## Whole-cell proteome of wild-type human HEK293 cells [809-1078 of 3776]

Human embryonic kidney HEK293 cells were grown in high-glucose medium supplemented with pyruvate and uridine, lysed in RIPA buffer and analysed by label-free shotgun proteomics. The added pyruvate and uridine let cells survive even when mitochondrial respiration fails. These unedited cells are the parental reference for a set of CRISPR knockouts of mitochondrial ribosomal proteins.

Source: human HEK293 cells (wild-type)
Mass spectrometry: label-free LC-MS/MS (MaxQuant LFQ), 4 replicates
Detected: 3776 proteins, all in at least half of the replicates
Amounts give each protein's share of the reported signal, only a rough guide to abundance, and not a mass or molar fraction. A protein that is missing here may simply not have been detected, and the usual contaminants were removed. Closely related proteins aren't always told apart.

Thymosin beta-10 (TMSB10): 0.017%; RNA-binding protein 4 (RBM4): 0.017%; Protein canopy homolog 2 (CNPY2): 0.017%; CCR4-NOT transcription complex subunit 1 (CNOT1): 0.017%; Nuclear transport factor 2 (NUTF2): 0.017%; Nucleolar transcription factor 1 (UBTF): 0.017%; SWI/SNF-related matrix-associated actin-dependent regulator of chromatin subfamily A member 4 (SMARCA4): 0.017%; Cleavage stimulation factor subunit 2 (CSTF2): 0.017%; RNA-binding protein FXR1 (FXR1): 0.017%; Signal recognition particle 9 kDa protein (SRP9): 0.017%; Keratin, type I cytoskeletal 19 (KRT19): 0.017%; N-acetylneuraminate-9-phosphate synthase (NANS): 0.017%; Eukaryotic translation initiation factor 1 (EIF1): 0.017%; DnaJ homolog subfamily A member 2 (DNAJA2): 0.017%; Electrogenic aspartate/glutamate antiporter SLC25A13, mitochondrial (SLC25A13): 0.017%; Mitochondrial inner membrane m-AAA protease component AFG3L2 (AFG3L2): 0.017%; Nuclear pore complex protein Nup98-Nup96 (NUP98): 0.017%; WD repeat-containing protein 5 (WDR5): 0.017%; Catenin delta-1 (CTNND1): 0.017%; Methionine aminopeptidase 1 (METAP1): 0.017%; AP-2 complex subunit alpha-2 (AP2A2): 0.016%; Serine/arginine-rich splicing factor 10 (SRSF10): 0.016%; Peptidyl-prolyl cis-trans isomerase F, mitochondrial (PPIF): 0.016%; G-rich sequence factor 1 (GRSF1): 0.016%.
DNA-directed RNA polymerase II subunit RPB2 (POLR2B): 0.016%; Transcription factor BTF3 homolog 4 (BTF3L4): 0.016%; Insulin-like growth factor 2 mRNA-binding protein 3 (IGF2BP3): 0.016%; Tubulin alpha-1A chain (TUBA1A/TUBA3D/TUBA3C/…): 0.016%; Enhancer of mRNA-decapping protein 4 (EDC4): 0.016%; Thioredoxin reductase 1, cytoplasmic (TXNRD1): 0.016%; V-type proton ATPase catalytic subunit A (ATP6V1A): 0.016%; Nuclear pore complex protein Nup205 (NUP205): 0.016%; DAZ-associated protein 1 (DAZAP1): 0.016%; Protein S100-A10 (S100A10): 0.016%; Hsp70-binding protein 1 (HSPBP1): 0.016%; Ribosome biogenesis protein BOP1 (BOP1): 0.016%; COP9 signalosome complex subunit 4 (COPS4): 0.016%; Small nuclear ribonucleoprotein F (SNRPF): 0.016%; ATP synthase F(1) complex subunit gamma, mitochondrial (ATP5F1C): 0.016%; Ubiquilin-1 (UBQLN1): 0.016%; Protein mago nashi homolog 2 (MAGOHB): 0.016%; Thioredoxin-like protein 1 (TXNL1): 0.016%; Bystin (BYSL): 0.016%; Fatty acid CoA ligase Acsl3 (ACSL3): 0.016%; Ubiquitin-conjugating enzyme E2 D3 (UBE2D3): 0.016%; Very-long-chain (3R)-3-hydroxyacyl-CoA dehydratase 3 (HACD3): 0.016%; Exportin-7 (XPO7): 0.016%; SWI/SNF complex subunit SMARCC2 (SMARCC2): 0.016%.
Glyoxylate reductase/hydroxypyruvate reductase (GRHPR): 0.016%; RNA-binding protein with serine-rich domain 1 (RNPS1): 0.016%; Ras GTPase-activating protein-binding protein 2 (G3BP2): 0.016%; UDP-glucose:glycoprotein glucosyltransferase 1 (UGGT1): 0.016%; RNA-binding protein 25 (RBM25): 0.016%; Endothelial differentiation-related factor 1 (EDF1): 0.016%; Isocitrate dehydrogenase [NAD] subunit alpha, mitochondrial (IDH3A): 0.016%; Aldehyde dehydrogenase, mitochondrial (ALDH2): 0.015%; Protein SON (SON): 0.015%; pre-rRNA 2'-O-ribose RNA methyltransferase FTSJ3 (FTSJ3): 0.015%; Signal recognition particle receptor subunit beta (SRPRB): 0.015%; Pre-mRNA-processing factor 6 (PRPF6): 0.015%; Coatomer subunit zeta-1 (COPZ1): 0.015%; Cellular tumor antigen p53 (TP53): 0.015%; Mitochondrial-processing peptidase subunit beta (PMPCB): 0.015%; Dihydropyrimidinase-related protein 3 (DPYSL3): 0.015%; Insulin-degrading enzyme (IDE): 0.015%; Ras-related protein Rab-11B (RAB11B/RAB11A): 0.015%; Midasin (MDN1): 0.015%; Heat shock 70 kDa protein 6 (HSPA6): 0.015%, detected in 2 of 4; Polymerase delta-interacting protein 3 (POLDIP3): 0.015%; Replication protein A 32 kDa subunit (RPA2): 0.015%; Proteasome subunit beta type-7 (PSMB7): 0.015%; Dihydropyrimidinase-related protein 2 (DPYSL2): 0.015%.
Y-box-binding protein 3 (YBX3): 0.015%; Cell division cycle and apoptosis regulator protein 1 (CCAR1): 0.015%; Nucleolar complex protein 4 homolog (NOC4L): 0.015%; Protein transport protein Sec61 subunit alpha isoform 1 (SEC61A1): 0.015%; Histone acetyltransferase type B catalytic subunit (HAT1): 0.015%; Protein CDV3 homolog (CDV3): 0.015%; Exosome complex component 10 (EXOSC10): 0.015%; Pre-mRNA-splicing factor RBM22 (RBM22): 0.015%; Methylcrotonoyl-CoA carboxylase beta chain, mitochondrial (MCCC2): 0.015%; Beta-catenin-like protein 1 (CTNNBL1): 0.015%; Transmembrane protein 43 (TMEM43): 0.015%; Prefoldin subunit 2 (PFDN2): 0.015%; BOS complex subunit NOMO1 (NOMO1): 0.015%; Replication factor C subunit 3 (RFC3): 0.015%; SRA stem-loop-interacting RNA-binding protein, mitochondrial (SLIRP): 0.015%; DNA polymerase delta catalytic subunit (POLD1): 0.015%; ATP-dependent DNA helicase Q1 (RECQL): 0.015%; Destrin (DSTN): 0.015%; 28 kDa heat- and acid-stable phosphoprotein (PDAP1): 0.014%; COP9 signalosome complex subunit 1 (GPS1): 0.014%; Calpain small subunit 1 (CAPNS1): 0.014%; High mobility group protein B3 (HMGB3): 0.014%; Probable ATP-dependent RNA helicase DDX47 (DDX47): 0.014%; E3 ubiquitin-protein ligase UHRF1 (UHRF1): 0.014%.
Nicotinamide phosphoribosyltransferase (NAMPT): 0.014%; Constitutive coactivator of PPAR-gamma-like protein 1 (FAM120A): 0.014%; Delta(14)-sterol reductase LBR (LBR): 0.014%; Zinc phosphodiesterase ELAC protein 2 (ELAC2): 0.014%; B-cell receptor-associated protein 31 (BCAP31): 0.014%; ERO1-like protein alpha (ERO1A): 0.014%; Prefoldin subunit 3 (VBP1): 0.014%; Eukaryotic translation initiation factor 3 subunit K (EIF3K): 0.014%; Pleiotropic regulator 1 (PLRG1): 0.014%; DNA-directed RNA polymerase II subunit RPB1 (POLR2A): 0.014%; General vesicular transport factor p115 (USO1): 0.014%; Alkyldihydroxyacetonephosphate synthase, peroxisomal (AGPS): 0.014%; Ubiquitin-conjugating enzyme E2 L3 (UBE2L3/UBE2L5): 0.014%; Transcription elongation factor SPT5 (SUPT5H): 0.014%; Actin-related protein 2 (ACTR2): 0.014%; Nucleolar protein 6 (NOL6): 0.014%; RNA-binding protein 8A (RBM8A): 0.014%; Large proline-rich protein BAG6 (BAG6): 0.014%; Small nuclear ribonucleoprotein G (SNRPG/SNRPGP15): 0.014%; FAS-associated factor 2 (FAF2): 0.014%; COP9 signalosome complex subunit 3 (COPS3): 0.014%; Eukaryotic translation initiation factor 1A, X-chromosomal (EIF1AX/EIF1AY): 0.014%; Prolyl endopeptidase (PREP): 0.014%; Peptidyl-prolyl cis-trans isomerase NIMA-interacting 1 (PIN1): 0.014%.
Isocitrate dehydrogenase [NADP], mitochondrial (IDH2): 0.014%; Guanine nucleotide-binding protein G(s) subunit alpha isoforms short (GNAS): 0.014%; Cytoplasmic dynein 1 light intermediate chain 1 (DYNC1LI1): 0.014%; Chromobox protein homolog 1 (CBX1): 0.014%; Serine/threonine-protein phosphatase PP1-gamma catalytic subunit (PPP1CC): 0.014%; Cytosolic acyl coenzyme A thioester hydrolase (ACOT7): 0.014%; Serine/threonine-protein phosphatase PGAM5, mitochondrial (PGAM5): 0.014%; WD repeat-containing protein 36 (WDR36): 0.014%; Myosin regulatory light chain 12A (MYL12A/MYL12B/MYL9): 0.014%; Histone H1.0 (H1-0): 0.014%; Lon protease homolog, mitochondrial (LONP1): 0.014%; Aminopeptidase B (RNPEP): 0.014%; Small glutamine-rich tetratricopeptide repeat-containing protein alpha (SGTA): 0.014%; Copper transport protein ATOX1 (ATOX1): 0.014%; Serine/threonine-protein phosphatase 5 (PPP5C): 0.013%; Succinyl-CoA:3-ketoacid coenzyme A transferase 1, mitochondrial (OXCT1): 0.013%; Nuclear pore complex protein Nup160 (NUP160): 0.013%; Ubiquitin-like FUBI-ribosomal protein eS30 fusion protein (FAU): 0.013%; Endophilin-B1 (SH3GLB1): 0.013%; Cleavage stimulation factor subunit 1 (CSTF1): 0.013%; Glutamate-rich WD repeat-containing protein 1 (GRWD1): 0.013%; Platelet-activating factor acetylhydrolase IB subunit alpha2 (PAFAH1B2): 0.013%; Telomere length regulation protein TEL2 homolog (TELO2): 0.013%; UDP-N-acetylglucosamine--peptide N-acetylglucosaminyltransferase 110 kDa subunit (OGT): 0.013%.
Alpha-adducin (ADD1): 0.013%; Aldo-keto reductase family 1 member A1 (AKR1A1): 0.013%; THO complex subunit 2 (THOC2): 0.013%; Phenylalanine--tRNA ligase alpha subunit (FARSA): 0.013%; Myristoylated alanine-rich C-kinase substrate (MARCKS): 0.013%; DNA fragmentation factor subunit alpha (DFFA): 0.013%; Sister chromatid cohesion protein PDS5 homolog B (PDS5B): 0.013%; Ribosome production factor 2 homolog (RPF2): 0.013%; Chromobox protein homolog 5 (CBX5): 0.013%; Mitochondrial import inner membrane translocase subunit TIM50 (TIMM50): 0.013%; Vacuolar protein sorting-associated protein 29 (VPS29): 0.013%; Heterochromatin protein 1-binding protein 3 (HP1BP3): 0.013%; GTP-binding protein 4 (GTPBP4): 0.013%; Cleavage and polyadenylation specificity factor subunit 7 (CPSF7): 0.013%; Ataxin-2-like protein (ATXN2L): 0.013%; Golgin subfamily B member 1 (GOLGB1): 0.013%; Guanine nucleotide-binding protein G(I)/G(S)/G(T) subunit beta-2 (GNB2): 0.013%; Bifunctional methylenetetrahydrofolate dehydrogenase/cyclohydrolase, mitochondrial (MTHFD2): 0.013%; NADH dehydrogenase [ubiquinone] 1 alpha subcomplex subunit 8 (NDUFA8): 0.013%; Aminoacyl tRNA synthase complex-interacting multifunctional protein 2 (AIMP2): 0.013%; Methionine aminopeptidase 2 (METAP2): 0.013%; Nitric oxide synthase-interacting protein (NOSIP): 0.013%; Ubiquitin-like modifier-activating enzyme 6 (UBA6): 0.013%; COP9 signalosome complex subunit 2 (COPS2): 0.013%.
Ribosome biogenesis protein BMS1 homolog (BMS1): 0.013%; DNA polymerase alpha catalytic subunit (POLA1): 0.013%; Glycylpeptide N-tetradecanoyltransferase 1 (NMT1): 0.013%; Catenin beta-1 (CTNNB1): 0.013%; Proline-, glutamic acid- and leucine-rich protein 1 (PELP1): 0.013%; Serine/threonine-protein kinase PAK 2 (PAK2): 0.013%; Growth factor receptor-bound protein 2 (GRB2): 0.013%; Protein LYRIC (MTDH): 0.013%; Methylosome protein WDR77 (WDR77): 0.013%; ATP synthase F(0) complex subunit g, mitochondrial (ATP5MG): 0.013%; Bromodomain-containing protein 2 (BRD2): 0.013%; Coatomer subunit epsilon (COPE): 0.013%; Replication protein A 14 kDa subunit (RPA3): 0.013%; Importin subunit alpha-3 (KPNA4): 0.013%; Protein PRRC2A (PRRC2A): 0.013%; Emerin (EMD): 0.013%; UBX domain-containing protein 1 (UBXN1): 0.013%; Unconventional myosin-VI (MYO6): 0.013%; Elongation factor Ts, mitochondrial (TSFM): 0.013%; eIF5-mimic protein 2 (BZW1): 0.013%; Vacuolar protein sorting-associated protein 33A (VPS33A): 0.013%; Malignant T-cell-amplified sequence 1 (MCTS1): 0.013%; Ribosomal RNA processing protein 1 homolog B (RRP1B): 0.013%; Kinesin-like protein KIF11 (KIF11): 0.013%.
Pre-rRNA-processing protein TSR1 homolog (TSR1): 0.013%; Dual specificity mitogen-activated protein kinase kinase 2 (MAP2K2): 0.013%; Ras-related protein Rab-6A (RAB6A): 0.013%; NSFL1 cofactor p47 (NSFL1C): 0.013%; Nuclear pore glycoprotein p62 (NUP62): 0.013%; U4/U6.U5 tri-snRNP-associated protein 1 (SART1): 0.013%; Regulation of nuclear pre-mRNA domain-containing protein 1B (RPRD1B): 0.013%; Isoleucine--tRNA ligase, mitochondrial (IARS2): 0.013%; Vesicle-associated membrane protein-associated protein B/C (VAPB): 0.013%; Cleavage stimulation factor subunit 3 (CSTF3): 0.013%; Alpha-2-macroglobulin receptor-associated protein (LRPAP1): 0.013%; 26S proteasome non-ATPase regulatory subunit 8 (PSMD8): 0.013%; Coiled-coil-helix-coiled-coil-helix domain-containing protein 2 (CHCHD2/CHCHD2P9): 0.013%; V-type proton ATPase subunit B, brain isoform (ATP6V1B2): 0.013%; Protein diaphanous homolog 1 (DIAPH1): 0.013%; Replication factor C subunit 5 (RFC5): 0.013%; ATP-dependent RNA helicase DDX19A (DDX19A): 0.012%; Synaptic vesicle membrane protein VAT-1 homolog (VAT1): 0.012%; Creatine kinase U-type, mitochondrial (CKMT1A): 0.012%; WW domain-binding protein 11 (WBP11): 0.012%; WD repeat-containing protein 43 (WDR43): 0.012%; Cell division control protein 42 homolog (CDC42): 0.012%; Ubiquitin-conjugating enzyme E2 K (UBE2K): 0.012%; Protein NDRG1 (NDRG1): 0.012%.
Serine/arginine-rich splicing factor 5 (SRSF5): 0.012%; Activity-dependent neuroprotector homeobox protein (ADNP): 0.012%; Transducin beta-like protein 3 (TBL3): 0.012%; Exosome complex exonuclease RRP44 (DIS3): 0.012%; Phosphoglucomutase-1 (PGM1): 0.012%; Bleomycin hydrolase (BLMH): 0.012%; Putative RNA-binding protein Luc7-like 1 (LUC7L): 0.012%; RNA-binding protein 12 (RBM12): 0.012%; Vesicle-fusing ATPase (NSF): 0.012%; Protein phosphatase methylesterase 1 (PPME1): 0.012%; DnaJ homolog subfamily C member 8 (DNAJC8): 0.012%; Nuclear pore complex protein Nup214 (NUP214): 0.012%; DNA-directed RNA polymerase I subunit RPA1 (POLR1A): 0.012%; RNA-binding protein RO60 (RO60): 0.012%; DNA topoisomerase 2-beta (TOP2B): 0.012%; Sorting nexin-2 (SNX2): 0.012%; Isocitrate dehydrogenase [NAD] subunit beta, mitochondrial (IDH3B): 0.012%; BAG family molecular chaperone regulator 2 (BAG2): 0.012%; RNA-binding protein 28 (RBM28): 0.012%; Casein kinase II subunit beta (CSNK2B): 0.012%; Ras-related protein Rab-10 (RAB10): 0.012%; Polyadenylate-binding protein-interacting protein 1 (PAIP1): 0.012%; Aspartate--tRNA ligase, mitochondrial (DARS2): 0.012%; Glycogen phosphorylase, brain form (PYGB): 0.012%.
Vesicle-trafficking protein SEC22b (SEC22B): 0.012%; Serine/threonine-protein kinase PRP4 homolog (PRP4K): 0.012%; ATP-dependent RNA helicase DDX50 (DDX50): 0.012%; D-dopachrome decarboxylase (DDT/DDTL): 0.012%; Mitogen-activated protein kinase 1 (MAPK1): 0.012%; ADP/ATP translocase 3 (SLC25A6): 0.012%; Copine-1 (CPNE1): 0.012%; N-alpha-acetyltransferase 50 (NAA50): 0.012%; Surfeit locus protein 4 (SURF4): 0.012%; High mobility group protein HMGI-C (HMGA2): 0.012%; Membrane-associated progesterone receptor component 1 (PGRMC1): 0.012%; Heat shock protein beta-1 (HSPB1): 0.012%; Protein transport protein Sec31A (SEC31A): 0.012%; ATP-dependent RNA helicase DDX42 (DDX42): 0.012%; Kinesin-like protein KIF2A (KIF2A): 0.012%; Ribosomal RNA small subunit methyltransferase NEP1 (EMG1): 0.012%; Tubulin-folding cofactor B (TBCB): 0.012%; Protein SGT1 homolog (SUGT1): 0.012%; Methylosome subunit pICln (CLNS1A): 0.012%; Core histone macro-H2A.2 (MACROH2A2): 0.012%; Cytosolic non-specific dipeptidase (CNDP2): 0.012%; Calcium-regulated heat-stable protein 1 (CARHSP1): 0.012%; Nucleobindin-2 (NUCB2): 0.011%; Nuclear cap-binding protein subunit 1 (NCBP1): 0.011%.
Cyclin-dependent kinase inhibitor 2A (CDKN2A): 0.011%; Elongator complex protein 1 (ELP1): 0.011%; MKI67 FHA domain-interacting nucleolar phosphoprotein (NIFK): 0.011%; Protein SEC13 homolog (SEC13): 0.011%; Afadin (AFDN): 0.011%; Succinate--CoA ligase [ADP/GDP-forming] subunit alpha, mitochondrial (SUCLG1): 0.011%.